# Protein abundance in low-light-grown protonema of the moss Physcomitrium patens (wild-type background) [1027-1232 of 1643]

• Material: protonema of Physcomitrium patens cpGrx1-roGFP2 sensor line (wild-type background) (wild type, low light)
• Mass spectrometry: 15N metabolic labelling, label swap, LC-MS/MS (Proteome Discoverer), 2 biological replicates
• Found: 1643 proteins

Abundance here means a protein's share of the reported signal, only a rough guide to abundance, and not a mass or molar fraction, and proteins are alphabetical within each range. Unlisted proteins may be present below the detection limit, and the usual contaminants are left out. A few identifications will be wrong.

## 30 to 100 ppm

| gene or accession | description | matched species |
| --- | --- | --- |
| PhpafMp32 | YP_539031.1 nad7 NADH dehydrogenase subunit 7 |  |
| PhpapaCp048 | NP_904211.1 chlB photochlorophyllide reductase subunit B |  |
| PhpapaCp073 | NP_904236.1 rpl21 ribosomal protein L21 |  |
| PhpapaCp084 | NP_904247.1 chlN photochlorophyllide reductase subunit N |  |
| Pp1s101_225V6.1 | Phypa_441547 protein sequence for farnesyl diphosphate synthase |  |
| Pp1s103_65V6.1 | Phypa_441850 protein sequence for glycine-rich protein |  |
| Pp1s104_88V6.1 | Phypa_441902 protein sequence for fructose-bisphosphate aldolase |  |
| Pp1s106_39V6.1 | Phypa_442214 protein sequence for copper chaperone |  |
| Pp1s108_189V6.1 | Phypa_442381 |  |
| Pp1s109_145V6.1 | Phypa_442416 protein sequence for ribulose- -bisphosphate carboxylase oxygenase small subunit |  |
| Pp1s109_205V6.1 | Phypa_442440 protein sequence for dynamin-related protein 1c |  |
| Pp1s10_392V6.4 | Phypa_424953 protein sequence for ax110p protein |  |
| Pp1s110_99V6.1 | Phypa_442525 |  |
| Pp1s111_53V6.2 | Phypa_442638 protein sequence for F7A7.110 | Arabidopsis thaliana |
| Pp1s112_169V6.2 | Phypa_442675 protein sequence for cytochrome b6-f complex iron-sulfur subunit |  |
| Pp1s114_202V6.1 | Phypa_442952 protein sequence for gdp-mannose pyrophosphorylase |  |
| Pp1s116_53V6.1 | Phypa_443162 protein sequence for porphobilinogen deaminase |  |
| Pp1s116_56V6.2 | Phypa_443191 protein sequence for glutathione reductase |  |
| Pp1s118_113V6.1 | Phypa_443407 protein sequence for contains ESTs AU108164(C53469),C27934(C53469) similar to Arabidopsis thaliana chromosome 5, K18J17.19 unknown protein | Oryza sativa |
| Pp1s11_225V6.2 | Phypa_425102 protein sequence for 30s ribosomal protein s16 |  |
| Pp1s11_56V6.2 | Phypa_425115 protein sequence for adipocyte plasma membrane-associated |  |
| Pp1s11_89V6.1 | Phypa_425012 protein sequence for rieske (2fe-2s) domain protein |  |
| Pp1s120_29V6.1 | Phypa_443702 protein sequence for aud1 udp-glucuronate decarboxylase catalytic dtdp-glucose -dehydratase |  |
| Pp1s126_131V6.1 | Phypa_444171 protein sequence for contains EST(s): AU197250(E2058),AU075435(E60706),D46065(S10469),AU031063 (E60706),AU068255(C12673) | Oryza sativa |
| Pp1s129_202V6.2 | Phypa_444511 protein sequence for proteasome subunit alpha |  |
| Pp1s12_178V6.1 | Phypa_425377 protein sequence for amp-binding protein |  |
| Pp1s130_99V6.2 | Phypa_444551 protein sequence for F22I13.1 | Arabidopsis thaliana |
| Pp1s131_104V6.1 | Phypa_444703 protein sequence for pore protein of 24 kd |  |
| Pp1s131_6V6.1 | Phypa_444673 protein sequence for 6-phosphogluconate dehydrogenase |  |
| Pp1s136_70V6.1 | Phypa_445156 protein sequence for glycine-rich rna-binding protein |  |
| Pp1s13_116V6.1 | Phypa_425713 protein sequence for esterase lipase thioesterase |  |
| Pp1s13_392V6.1 | Phypa_425547 protein sequence for chloroplast inner envelope |  |
| Pp1s13_438V6.1 | Phypa_425672 protein sequence for precursor of carboxylase t-protein glycine decarboxylase complex |  |
| Pp1s140_22V6.1 | Phypa_445603 protein sequence for alpha beta hydrolase fold protein |  |
| Pp1s142_105V6.1 | Phypa_445762 protein sequence for glutathione-dependent formaldehyde dehydrogenase |  |
| Pp1s144_73V6.1 | Phypa_445985 protein sequence for nucleobase ascorbate transporter |  |
| Pp1s14_349V6.1 | Phypa_425873 protein sequence for acetylornithine deacetylase |  |
| Pp1s14_89V6.1 | Phypa_426072 protein sequence for coatomer protein epsilon subunit family protein cope family protein |  |
| Pp1s150_52V6.3 | Phypa_446527 protein sequence for methyl binding domain |  |
| Pp1s153_184V6.2 | Phypa_446766 protein sequence for peptidyl-prolyl cis-transfkbp-type |  |
| Pp1s155_1V6.1 | Phypa_446964 protein sequence for 10 kda chaperonin |  |
| Pp1s156_120V6.1 | Phypa_447047 protein sequence for T2E22.29 | Arabidopsis thaliana |
| Pp1s156_45V6.1 | Phypa_447052 protein sequence for peptidase serine-type peptidase |  |
| Pp1s15_226V6.1 | Phypa_426282 protein sequence for mitochondrial import receptor subunit tom20 |  |
| Pp1s167_150V6.1 | Phypa_448056 protein sequence for eukaryotic translation initiation factor 3 subunit 12 |  |
| Pp1s167_76V6.1 | Phypa_448036 |  |
| Pp1s168_44V6.1 | Phypa_448133 protein sequence for at1g10590 f20b24_1 |  |
| Pp1s171_148V6.1 | Phypa_448395 protein sequence for MAA21.90 | Arabidopsis thaliana |
| Pp1s174_60V6.1 | Phypa_448633 protein sequence for manganese superoxide dismutase |  |
| Pp1s175_51V6.2 | Phypa_448686 protein sequence for F4F7.29 | Arabidopsis thaliana |
| Pp1s17_43V6.1 | Phypa_426695 protein sequence for nad-dependent epimerase dehydratase |  |
| Pp1s181_117V6.1 | Phypa_449209 protein sequence for set domain-containing protein |  |
| Pp1s183_21V6.1 | Phypa_192602 protein sequence for gene abcf3 atp-binding sub-family f member 2 |  |
| Pp1s192_99V6.1 | Phypa_449948 protein sequence for MLE2.5 | Arabidopsis thaliana |
| Pp1s196_43V6.1 | Phypa_450260 protein sequence for alpha-soluble nsf attachment protein |  |
| Pp1s197_25V6.1 | Phypa_450402 protein sequence for F24G24.120 | Arabidopsis thaliana |
| Pp1s19_202V6.1 | Phypa_427190 protein sequence for ribosomal protein l27 |  |
| Pp1s1_158V6.1 |  |  |
| Pp1s1_653V6.1 | Phypa_421964 protein sequence for calcium ion binding |  |
| Pp1s1_822V6.2 | Phypa_422124 protein sequence for nucleosome chromatin assembly factor group a |  |
| Pp1s205_25V6.1 | Phypa_450996 protein sequence for at5g52920 mxc20_15 |  |
| Pp1s211_59V6.1 | Phypa_451464 protein sequence for peptidyl-prolyl cis-trans cyclophilin type |  |
| Pp1s212_57V6.1 | Phypa_451513 protein sequence for hypothetical protein | Dictyostelium discoideum |
| Pp1s212_7V6.3 | Phypa_451514 protein sequence for atp-dependent clpproteolytic subunit |  |
| Pp1s215_12V6.1 | Phypa_451775 protein sequence for unknown | Glycine max |
| Pp1s215_28V6.1 | Phypa_451770 protein sequence for alanine aminotransferase |  |
| Pp1s215_6V6.2 | Phypa_451756 protein sequence for translocon-associated protein alpha subunit precursor |  |
| Pp1s218_133V6.1 | Phypa_451938 protein sequence for at1g09100 f7g19_2 |  |
| Pp1s21_158V6.1 | Phypa_427739 protein sequence for vacuolar atpase subunit h protein |  |
| Pp1s221_20V6.1 | Phypa_452158 protein sequence for sucrose transporter |  |
| Pp1s223_59V6.2 | Phypa_452296 protein sequence for pentatricopeptide repeat-containing |  |
| Pp1s225_24V6.1 | Phypa_452449 protein sequence for chaperone protein |  |
| Pp1s228_6V6.1 | Phypa_452652 protein sequence for aldo keto reductase |  |
| Pp1s229_16V6.1 | Phypa_452673 protein sequence for snornp protein |  |
| Pp1s230_8V6.3 | Phypa_452785 protein sequence for deoxymugineic acid synthase1 |  |
| Pp1s241_58V6.1 | Phypa_453439 protein sequence for peptidyl-prolyl cis-trans isomerase |  |
| Pp1s246_60V6.4 | Phypa_453803 protein sequence for reticulon family protein |  |
| Pp1s247_15V6.1 | Phypa_453813 protein sequence for lactonohydrolase, putative | Cryptococcus neoformans |
| Pp1s24_138V6.1 | Phypa_428384 protein sequence for aspartyl aminopeptidase |  |
| Pp1s251_36V6.2 | Phypa_454036 protein sequence for thiol:disulfide interchange protein |  |
| Pp1s252_28V6.1 | Phypa_454107 protein sequence for chlorophyll a-b binding protein of lhcii |  |
| Pp1s257_89V6.1 | Phypa_454339 protein sequence for 26s proteasome subunit rpn5b |  |
| Pp1s259_87V6.1 | Phypa_454413 protein sequence for receptor of activated protein kinase c component of 40s small ribosomal subunit |  |
| Pp1s25_336V6.1 | Phypa_428660 protein sequence for hydrolyzing o-glycosyl |  |
| Pp1s25_66V6.2 | Phypa_428538 protein sequence for oxygen-evolving enhancer protein chloroplast |  |
| Pp1s267_10V6.1 | Phypa_454802 protein sequence for myo-inositol 1-phosphate synthase |  |
| Pp1s269_40V6.2 | Phypa_454881 protein sequence for methyltransferase type 11 |  |
| Pp1s269_71V6.1 | Phypa_454869 protein sequence for inosine 5 -phosphate dehydrogenase |  |
| Pp1s26_173V6.1 | Phypa_428735 protein sequence for Quinohaemoprotein ethanol dehydrogenase type-1 precursor (Quinohaemoprotein ethanol dehydrogenase type I) (QH-EDH1) | Comamonas testosteroni |
| Pp1s26_23V6.1 | Phypa_428840 protein sequence for chloroplast envelope anion channel-forming tic110 family |  |
| Pp1s26_289V6.1 | Phypa_428686 protein sequence for 40s ribosomal protein s12 |  |
| Pp1s275_62V6.2 | Phypa_455241 protein sequence for dead box atp-dependent rna |  |
| Pp1s276_97V6.1 | Phypa_455283 protein sequence for succinate dehydrogenase flavoprotein alpha subunit |  |
| Pp1s282_30V6.1 | Phypa_455636 protein sequence for F17M5.110 | Arabidopsis thaliana |
| Pp1s283_87V6.1 | Phypa_455725 protein sequence for wd40-like beta propeller repeat familyexpressed |  |
| Pp1s284_20V6.1 | Phypa_455741 protein sequence for protein disulfide isomerase |  |
| Pp1s28_146V6.1 | Phypa_429045 protein sequence for atp binding inositol pentakisphosphate 2-kinase |  |
| Pp1s28_231V6.1 | Phypa_429099 protein sequence for asparaginyl-trna synthetase |  |
| Pp1s28_378V6.1 | Phypa_429123 protein sequence for heterogeneous nuclear ribonucleoprotein |  |
| Pp1s291_38V6.1 | Phypa_456055 protein sequence for aldo keto reductase |  |
| Pp1s291_44V6.1 | Phypa_456058 protein sequence for snrk1-interacting protein 1 |  |
| Pp1s2_268V6.1 | Phypa_422557 protein sequence for 60s ribosomal protein |  |
| Pp1s2_788V6.1 | Phypa_422298 protein sequence for cytochrome monohaem |  |
| Pp1s326_44V6.1 | Phypa_457545 protein sequence for 12-oxophytodienoate reductase 2 |  |
| Pp1s326_65V6.1 | Phypa_457529 protein sequence for F17F16.7 | Arabidopsis thaliana |
| Pp1s32_278V6.2 | Phypa_430097 protein sequence for 1-hydroxy-2-methyl-2- -butenyl 4-diphosphate reductase type 1 |  |
| Pp1s336_26V6.1 | Phypa_457907 protein sequence for n-ethylmaleimide sensitive fusion protein |  |
| Pp1s336_44V6.1 | Phypa_457890 protein sequence for amine oxidase |  |
| Pp1s337_6V6.1 | Phypa_457953 protein sequence for cullin-associated and neddylation-dissociated 1 |  |
| Pp1s33_218V6.1 | Phypa_430265 protein sequence for elongation factor 1-gamma 3 |  |
| Pp1s341_58V6.1 | Phypa_226018 protein sequence for phosphoenolpyruvate carboxylase |  |
| Pp1s348_31V6.1 | Phypa_458327 protein sequence for gene chlh2 magnesium chelatase h subunit |  |
| Pp1s34_182V6.1 | Phypa_430525 protein sequence for eukaryotic translation initiation factor 4 gamma |  |
| Pp1s34_256V6.1 | Phypa_430698 protein sequence for protein phosphatase regulatory |  |
| Pp1s34_56V6.1 | Phypa_430746 |  |
| Pp1s34_68V6.1 | Phypa_430599 protein sequence for nodulin glutamate-ammonia ligase-like protein |  |
| Pp1s34_87V6.1 | Phypa_430728 protein sequence for heat shock 70 kda |  |
| Pp1s350_23V6.2 | Phypa_458363 protein sequence for asparagine synthetase |  |
| Pp1s355_39V6.1 | Phypa_458571 protein sequence for nodulin glutamate-ammonia ligase-like protein |  |
| Pp1s37_122V6.1 | Phypa_431383 protein sequence for acyl- oxidase |  |
| Pp1s37_237V6.1 | Phypa_431418 protein sequence for enolase |  |
| Pp1s37_53V6.1 | Phypa_431376 protein sequence for F11A12.5 | Arabidopsis thaliana |
| Pp1s386_21V6.1 | Phypa_459439 protein sequence for phosphoribosylformylglycinamidine synthase |  |
| Pp1s392_18V6.2 | Phypa_459634 protein sequence for pyruvate kinase |  |
| Pp1s39_315V6.1 | Phypa_431904 protein sequence for F17O14.11 | Arabidopsis thaliana |
| Pp1s3_353V6.1 | Phypa_422905 protein sequence for catalase |  |
| Pp1s3_358V6.1 | Phypa_422795 protein sequence for protein disulfide-isomerase-like protein |  |
| Pp1s402_20V6.2 | Phypa_459841 protein sequence for chloroplast channel forming outer membrane protein |  |
| Pp1s405_1V6.1 | Phypa_459940 protein sequence for alpha beta fold family expressed |  |
| Pp1s407_48V6.1 | Phypa_459982 protein sequence for protein disulfide-isomerase-like protein |  |
| Pp1s407_7V6.2 | Phypa_459987 protein sequence for histidyl-trna synthetase |  |
| Pp1s414_18V6.2 | Phypa_460153 |  |
| Pp1s414_23V6.1 | Phypa_460148 protein sequence for protein z |  |
| Pp1s429_29V6.1 | Phypa_460399 protein sequence for sedoheptulose- -bisphosphatase |  |
| Pp1s455_2V6.1 | Phypa_460779 protein sequence for thioredoxin reductase |  |
| Pp1s458_4V6.1 | Phypa_460837 protein sequence for uv-damaged dna-binding |  |
| Pp1s45_277V6.2 | Phypa_432983 protein sequence for two pore calcium channel |  |
| Pp1s46_172V6.1 | Phypa_433161 protein sequence for early responsive to dehydration protein |  |
| Pp1s46_194V6.2 | Phypa_433195 protein sequence for proliferating cell nuclear antigen |  |
| Pp1s47_196V6.1 | Phypa_433372 protein sequence for apoptosis inhibitor |  |
| Pp1s47_245V6.2 | Phypa_433444 protein sequence for T8D8.4 | Arabidopsis thaliana |
| Pp1s492_4V6.1 | Phypa_461189 protein sequence for atp-dependent rna helicase dbp5 |  |
| Pp1s4_235V6.1 | Phypa_423124 protein sequence for cbs domain containing expressed |  |
| Pp1s4_483V6.1 | Phypa_423052 |  |
| Pp1s4_67V6.1 | Phypa_423079 protein sequence for tho complex subunit 4 |  |
| Pp1s4_75V6.1 | Phypa_423291 protein sequence for MWD22.5 | Arabidopsis thaliana |
| Pp1s50_102V6.1 | Phypa_433822 protein sequence for 60s ribosomal protein l19-3 |  |
| Pp1s536_8V6.1 | Phypa_201150 protein sequence for 60s ribosomal protein l18 |  |
| Pp1s53_111V6.1 | Phypa_434395 protein sequence for phosphoribosylformylglycinamidine cyclo-ligase |  |
| Pp1s53_229V6.2 | Phypa_434391 protein sequence for F3E22.4 | Arabidopsis thaliana |
| Pp1s540_8V6.1 | Phypa_461452 protein sequence for zgc:56136 | Danio rerio |
| Pp1s553_2V6.1 | Phypa_228342 protein sequence for chloroplast chaperonin 21 |  |
| Pp1s55_319V6.1 | Phypa_434705 protein sequence for eukaryotic translation initiation factor 2 alpha subunit eif2 |  |
| Pp1s56_113V6.1 | Phypa_434869 protein sequence for gene ndpk2a nucleoside diphosphate kinase |  |
| Pp1s58_47V6.1 | Phypa_435243 protein sequence for 26s proteasome non-atpase regulatory subunit 6 |  |
| Pp1s58_52V6.4 | Phypa_435200 protein sequence for cathepsin b |  |
| Pp1s59_71V6.1 | Phypa_435358 protein sequence for septum site-determining protein |  |
| Pp1s5_369V6.1 | Phypa_423515 protein sequence for uroporphyrinogen decarboxylase |  |
| Pp1s60_103V6.1 | Phypa_435651 protein sequence for peroxidase |  |
| Pp1s60_106V6.2 | Phypa_435564 protein sequence for adenosine 5 phosphosulfate reductase |  |
| Pp1s61_17V6.4 | Phypa_435874 protein sequence for esterase d |  |
| Pp1s61_1V6.1 | Phypa_435864 protein sequence for coatomer beta |  |
| Pp1s61_255V6.3 | Phypa_435718 protein sequence for trigger factor |  |
| Pp1s61_267V6.1 | Phypa_435754 protein sequence for adenylate kinase |  |
| Pp1s62_94V6.5 | Phypa_435924 protein sequence for gene ntmc2t4.1 integral membrane single C2 domain protein |  |
| Pp1s65_109V6.2 | Phypa_436383 protein sequence for at1g09210 t12m4_8 |  |
| Pp1s65_153V6.1 | Phypa_436457 protein sequence for 26s proteasome regulatory subunit |  |
| Pp1s66_209V6.2 | Phypa_436665 protein sequence for cysteine proteinase inhibitor |  |
| Pp1s66_287V6.1 | Phypa_436623 protein sequence for magnesium chelatase atpase subunit d |  |
| Pp1s67_154V6.1 | Phypa_436774 protein sequence for chalcone isomerase 3 |  |
| Pp1s67_179V6.2 | Phypa_436720 protein sequence for HYR5 | Candida albicans |
| Pp1s67_243V6.1 | Phypa_436806 protein sequence for GH3-like protein 1 (GH3-like protein) |  |
| Pp1s68_116V6.1 | Phypa_436863 protein sequence for glutamate decarboxylase |  |
| Pp1s68_127V6.1 | Phypa_436957 protein sequence for vacuolar atp synthase subunit |  |
| Pp1s68_62V6.2 | Phypa_436913 protein sequence for MZE19.4 | Arabidopsis thaliana |
| Pp1s6_162V6.1 | Phypa_423760 protein sequence for eukaryotic translation initiation factor 3 subunit |  |
| Pp1s6_208V6.1 | Phypa_423734 protein sequence for F25E4.40 | Arabidopsis thaliana |
| Pp1s72_148V6.1 | Phypa_437657 protein sequence for arginase 1 |  |
| Pp1s72_197V6.1 | Phypa_437598 protein sequence for toc34-2 protein |  |
| Pp1s73_133V6.1 | Phypa_437784 protein sequence for 14-3-3 protein |  |
| Pp1s74_226V6.1 | Phypa_437931 protein sequence for MVA3.3 | Arabidopsis thaliana |
| Pp1s75_175V6.1 | Phypa_438086 protein sequence for peroxisomal fatty acid beta-oxidation multifunctional protein |  |
| Pp1s75_227V6.1 | Phypa_438090 protein sequence for cinnamoyl reductase-like protein |  |
| Pp1s75_250V6.2 | Phypa_438084 protein sequence for riboflavin biosynthesis protein |  |
| Pp1s77_55V6.1 | Phypa_438284 protein sequence for hypothetical protein similar to Arabidopsis thaliana chromosome 3, F28L1.7 | Oryza sativa |
| Pp1s78_18V6.1 | Phypa_438465 protein sequence for F24K9.7 | Arabidopsis thaliana |
| Pp1s79_54V6.1 | Phypa_438575 protein sequence for glycine hydroxymethyltransferase |  |
| Pp1s7_15V6.1 | Phypa_423986 protein sequence for dead deah box helicase family expressed |  |
| Pp1s7_369V6.1 | Phypa_424016 protein sequence for 60s ribosomal protein l7-2 |  |
| Pp1s80_119V6.2 | Phypa_438744 protein sequence for harpin binding protein 1 |  |
| Pp1s81_36V6.2 | Phypa_438871 protein sequence for gene rabe11 small gtp-binding protein |  |
| Pp1s85_2V6.1 | Phypa_439519 protein sequence for serine-threonine protein plant- |  |
| Pp1s8_66V6.3 | Phypa_424179 protein sequence for gdp-mannose pyrophosphorylase |  |
| Pp1s90_110V6.2 | Phypa_440189 |  |
| Pp1s91_16V6.1 | Phypa_440253 protein sequence for zeaxanthin epoxidase |  |
| Pp1s92_47V6.1 | Phypa_440434 protein sequence for 40s ribosomal protein s3a |  |
| Pp1s97_112V6.1 | Phypa_440947 protein sequence for allene oxide synthase 2 |  |
| Pp1s98_136V6.2 | Phypa_441221 protein sequence for F9I5.10 | Arabidopsis thaliana |
| Pp1s99_13V6.4 | Phypa_441268 protein sequence for nudix family |  |
| Pp1s9_115V6.2 | Phypa_424485 protein sequence for cell division protein |  |

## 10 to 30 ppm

| gene or accession | protein | matched species |
| --- | --- | --- |
| Pp1s245_58V6.2 | Phypa_453682 protein sequence for T16O11.14 | Arabidopsis thaliana |
| Pp1s26_115V6.1 | Phypa_428844 protein sequence for developmentally regulated gtp binding protein 1 |  |
| Pp1s426_19V6.1 | Phypa_460338 protein sequence for T30E16.17 | Arabidopsis thaliana |
| Pp1s42_258V6.1 |  | Oryza sativa |
| Pp1s45_265V6.1 | Phypa_433022 protein sequence for contains ESTs AU070561(S3985),D23584(C3044) | Oryza sativa |
| Pp1s84_187V6.1 | Phypa_439388 protein sequence for pirin-like protein |  |